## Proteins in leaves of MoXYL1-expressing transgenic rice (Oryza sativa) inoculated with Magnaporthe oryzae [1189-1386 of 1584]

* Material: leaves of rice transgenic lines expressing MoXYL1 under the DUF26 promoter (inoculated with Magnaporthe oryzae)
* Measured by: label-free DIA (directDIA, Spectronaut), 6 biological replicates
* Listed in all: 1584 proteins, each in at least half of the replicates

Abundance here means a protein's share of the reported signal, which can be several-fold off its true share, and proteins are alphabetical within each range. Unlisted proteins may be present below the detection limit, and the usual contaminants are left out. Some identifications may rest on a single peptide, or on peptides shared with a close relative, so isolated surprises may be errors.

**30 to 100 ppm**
gene,name
4CLL5,4-coumarate--CoA ligase-like 5
ABCG37,ABC transporter G family member 37
ABCG45,ABC transporter G family member 45
ACA5,"Calcium-transporting ATPase 5, plasma membrane-type"
ADK-B,Adenylate kinase 4
APR1,"Probable 5'-adenylylsulfate reductase 1, chloroplastic"
APX3,"Probable L-ascorbate peroxidase 3, peroxisomal"
APX6,"Probable L-ascorbate peroxidase 6, chloroplastic/mitochondrial"
ARD2,Acireductone dioxygenase 2
BGLU31,Beta-glucosidase 31
CBT,Calmodulin-binding transcription activator CBT
CCS,"Copper chaperone for superoxide dismutase, chloroplastic"
CHLG,"Chlorophyll synthase, chloroplastic"
CHLI,"Magnesium-chelatase subunit ChlI, chloroplastic"
CINV1,Cytosolic invertase 1
CPK15,Calcium-dependent protein kinase 15
CPK8,Calcium-dependent protein kinase 8
CSLE1,Cellulose synthase-like protein E1
DPE1,"4-alpha-glucanotransferase DPE1, chloroplastic/amyloplastic"
EGY2,"Probable zinc metalloprotease EGY2, chloroplastic"
eIF4E,Eukaryotic translation initiation factor 4E-1
GATA17,GATA transcription factor 17
GF14D,14-3-3-like protein GF14-D
GLDH1,"L-galactono-1,4-lactone dehydrogenase 1, mitochondrial"
GRF11,Growth-regulating factor 11
HAK7,Potassium transporter 7
HCAR,"7-hydroxymethyl chlorophyll a reductase, chloroplastic"
HOS59,Homeobox protein knotted-1-like 11
HXK7,Hexokinase-7
ISPD,"2-C-methyl-D-erythritol 4-phosphate cytidylyltransferase, chloroplastic"
LOC_Os03g02380,Molybdate-anion transporter
LOC_Os03g02410,"GHMP kinases putative ATP-binding protein, expressed"
LOC_Os03g02600,"Riboflavin biosynthesis protein PYRD, chloroplastic"
LOC_Os03g03280,Os03g0124200 protein
LOC_Os03g03450,anthranilate phosphoribosyltransferase
LOC_Os03g03610,"1,3-beta-glucan synthase"
LOC_Os03g04250,glutathione transferase
LOC_Os03g04440,Expressed protein
LOC_Os03g04470,Expressed protein
LOC_Os03g05830,"Transposon protein, putative, CACTA, En/Spm sub-class, expressed"
LOC_Os03g06240,YTH domain-containing family protein
LOC_Os03g06330,non-specific serine/threonine protein kinase
LOC_Os03g08860,"FH protein interacting protein FIP1, putative, expressed"
LOC_Os03g10370,Os03g0200800 protein
LOC_Os03g11220,Expressed protein
LOC_Os03g11590,"Integral membrane family protein, putative, expressed"
LOC_Os03g11960,Superoxide dismutase [Cu-Zn]
LOC_Os03g14040,Expressed protein
LOC_Os03g14830,phosphomevalonate kinase
LOC_Os03g14890,Mitochondrial import inner membrane translocase subunit Tim21
LOC_Os03g15740,"Calcium-binding EF hand family protein, putative, expressed"
LOC_Os03g16220,"Tropinone reductase, putative, expressed"
LOC_Os03g16350,"DNA-binding protein, putative, expressed"
LOC_Os03g17000,"UDP-glucose 4,6-dehydratase"
LOC_Os03g18580,40S ribosomal protein S7
LOC_Os03g19360,Uncharacterized protein
LOC_Os03g20860,Expressed protein
LOC_Os03g21230,non-specific serine/threonine protein kinase
LOC_Os03g21550,Eukaryotic translation initiation factor 2 subunit beta
LOC_Os03g21690,"Lung seven transmembrane receptor family protein, expressed"
LOC_Os03g25150,"Transposon protein, putative, unclassified, expressed"
LOC_Os03g26960,Expressed protein
LOC_Os03g30000,Hexosyltransferase
LOC_Os03g31170,"Inosine-uridine preferring nucleoside hydrolase family protein, expressed"
LOC_Os03g32630,"ABC transporter family protein, expressed"
LOC_Os03g33580,"Mitotic checkpoint protein BUB3, putative, expressed"
LOC_Os03g37270,Os03g0569900 protein
LOC_Os03g38990,DNA helicase
LOC_Os03g42220,T-complex protein 1 subunit beta
LOC_Os03g45390,"glucan endo-1,3-beta-D-glucosidase"
LOC_Os03g48260,Expressed protein
LOC_Os03g48740,Glycosyltransferase
LOC_Os03g49720,"Plastid-lipid associated protein PAP, putative, expressed"
LOC_Os03g50520,"Dynamin-related protein 1C, putative, expressed"
LOC_Os03g50740,Expressed protein
LOC_Os03g51600,Tubulin alpha chain
LOC_Os03g51960,Os03g0729300 protein
LOC_Os03g53360,"Transferase family protein, expressed"
LOC_Os03g53720,non-specific serine/threonine protein kinase
LOC_Os03g55164,"WRKY DNA binding domain containing protein, expressed"
LOC_Os03g57320,Expressed protein
LOC_Os03g58130,Os03g0795500 protein
LOC_Os03g61470,Expressed protein
LOC_Os03g61630,Os03g0831800 protein
LOC_Os03g63380,Expressed protein
LOC_Os03g63940,Os03g0856400 protein
LOC_Os03g64080,"Retrotransposon protein, putative, Ty1-copia subclass"
LOC_Os10g19880,"Large secreted protein, putative, expressed"
LOC_Os10g26400,"Oxidoreductase, putative, expressed"
LOC_Os10g27190,"40S ribosomal protein S17-4, putative, expressed"
LOC_Os10g27230,poly(A)-specific ribonuclease
LOC_Os10g29620,non-specific serine/threonine protein kinase
LOC_Os10g31000,E2 ubiquitin-conjugating enzyme
LOC_Os10g33630,"Adaptin ear-binding coat-associated protein 2, putative, expressed"
LOC_Os10g33680,"EF hand family protein, expressed"
LOC_Os10g34590,RING-type E3 ubiquitin transferase
LOC_Os10g34930,Os10g0491000 protein
LOC_Os10g39930,"Cytochrome P450 family protein, expressed"
LOC_Os10g42100,Pyruvate kinase
LOC_Os10g42439,"DNAJ heat shock N-terminal domain-containing protein, putative, expressed"
LOC_Os10g42870,Os10g0579600 protein
LOC_Os11g03380,Expressed protein
LOC_Os11g03890,"Heterogeneous nuclear ribonucleoprotein, putative, expressed"
LOC_Os11g04010,"Latex-abundant protein, putative, expressed"
LOC_Os11g04180,protein-tyrosine-phosphatase
LOC_Os11g04490,"Saccharopine dehydrogenase family protein, expressed"
LOC_Os11g09329,Os11g0199700 protein
LOC_Os11g10750,Carboxypeptidase
LOC_Os11g11000,"ABC1 family protein, expressed"
LOC_Os11g14950,"Acetolactate synthase, small subunit, putative"
LOC_Os11g16320,ER membrane protein complex subunit 10
LOC_Os11g17504,"Endo-1,31,4-beta-D-glucanase, putative, expressed"
LOC_Os11g18570,"Cytochrome P450 family protein, expressed"
LOC_Os11g24610,"60S ribosomal protein L38, putative, expressed"
LOC_Os11g30410,Ubiquitin-like 1-activating enzyme E1A
LOC_Os11g31900,Acyl carrier protein
LOC_Os11g33394,Expressed protein
LOC_Os11g36440,prolycopene isomerase
LOC_Os11g37560,Expressed protein
LOC_Os11g37960,"Barwin, putative, expressed"
LOC_Os11g38050,"Phosphoesterase family protein, putative, expressed"
LOC_Os11g38580,"Leucine Rich Repeat family protein, expressed"
LOC_Os11g39220,Acyl-coenzyme A oxidase
LOC_Os11g43600,Os11g0657100 protein
LOC_Os11g43890,Expressed protein
LOC_Os12g06100,Os12g0157200 protein
LOC_Os12g06660,"Actin-7, putative, expressed"
LOC_Os12g07020,"5-formyltetrahydrofolate cyclo-ligase family protein, putative, expressed"
LOC_Os12g07150,"Amidase family protein, expressed"
LOC_Os12g07190,"CBS domain-containing protein, putative, expressed"
LOC_Os12g07500,Expressed protein
LOC_Os12g12470,"NADP-dependent oxidoreductase P1, putative, expressed"
LOC_Os12g12590,"NADP-dependent oxidoreductase P1, putative, expressed"
LOC_Os12g17900,RING-type E3 ubiquitin transferase
LOC_Os12g21890,Os12g0407500 protein
LOC_Os12g29550,Expressed protein
LOC_Os12g31380,Translation initiation factor eIF2B subunit alpha
LOC_Os12g31640,Os12g0500700 protein
LOC_Os12g31830,"Hydrolase, carbon-nitrogen family protein, expressed"
LOC_Os12g32940,Os12g0514000 protein
LOC_Os12g34860,phenylalanine--tRNA ligase
LOC_Os12g35360,Os12g0538900 protein
LOC_Os12g36180,Expressed protein
LOC_Os12g36810,"Glycoside hydrolase family 28 protein, putative, expressed"
LOC_Os12g43370,Methionine aminopeptidase 2
LOC_Os12g43590,Pyridine nucleotide-disulfide oxidoreductase domain-containing protein 2
LOC_Os12g43640,non-specific serine/threonine protein kinase
LOC_Os12g44390,Os12g0641500 protein
LTP110-A,Non-specific lipid-transfer protein 3
LTP2-B,Non-specific lipid-transfer protein 2B
MPK5,Mitogen-activated protein kinase 5
MYBS3,Transcription factor MYBS3
NAAT1,Nicotianamine aminotransferase 1
NAP1;1,Nucleosome assembly protein 1;1
NEK6,Serine/threonine-protein kinase Nek6
Os01g0253300,Importin subunit alpha-1a
Os01g0281400,Coatomer subunit beta-2
Os01g0913000,"Thioredoxin F, chloroplastic"
Os02g0178400,Protein transport protein Sec61 subunit gamma
Os02g0576700,NAP1-related protein 2
Os03g0162200/Os03g0743400,Probable histone H2A variant 1
Os03g0308500,DEAD-box ATP-dependent RNA helicase 24
Os03g0429000,Cysteine proteinase inhibitor 8
Os03g0565500,"Elongation factor G, mitochondrial"
Os03g0700400,Putative linoleate 9S-lipoxygenase 3
Os03g0767500,"Thioredoxin-like protein HCF164, chloroplastic"
Os04g0620700,Nucleolin 2
Os04g0679100,Clathrin light chain 1
Os04g0682050,Anamorsin homolog 2
Os05g0239150,Zinc finger BED domain-containing protein RICESLEEPER 1
Os05g0361200,"Ferrochelatase-2, chloroplastic"
Os06g0170500,Zinc finger CCCH domain-containing protein 40
Os06g0573600,Beta-galactosidase 9
Os07g0608400,PHD finger protein ALFIN-LIKE 9
Os08g0117200,Small ribosomal subunit protein uS15z
Os09g0247700,Auxin transport protein BIG
Os09g0556500,"Cysteine--tRNA ligase CPS1 homolog, chloroplastic/mitochondrial"
Os12g0192500,"Probable thiamine biosynthetic bifunctional enzyme, chloroplastic"
Os12g0434400,Putative leucine aminopeptidase 1
OSK1,Serine/threonine protein kinase OSK1
OST3,Probable dolichyl-diphosphooligosaccharide--protein glycosyltransferase subunit 3
PDIL2-1,Protein disulfide isomerase-like 2-1
PDIL5-4,Protein disulfide isomerase-like 5-4
PEX11-1,Peroxisomal membrane protein 11-1
PYRD,"Dihydroorotate dehydrogenase (quinone), mitochondrial"
RPL18,Large ribosomal subunit protein uL18c
RPN7,26S proteasome non-ATPase regulatory subunit 6
SAT1,Probable serine acetyltransferase 1
SEC10,Exocyst complex component 5
SPDSYN1,Spermidine synthase 1
SSII-1,"Soluble starch synthase 2-1, chloroplastic/amyloplastic"
SWI3C,SWI/SNF complex subunit SWI3C homolog
TPK3,Thiamine pyrophosphokinase 3
TTA,Protein TITANIA
UAH,Ureidoglycolate hydrolase
UGD4,UDP-glucose 6-dehydrogenase 4
VDAC4,Mitochondrial outer membrane protein porin 4
ZIP8,Zinc transporter 8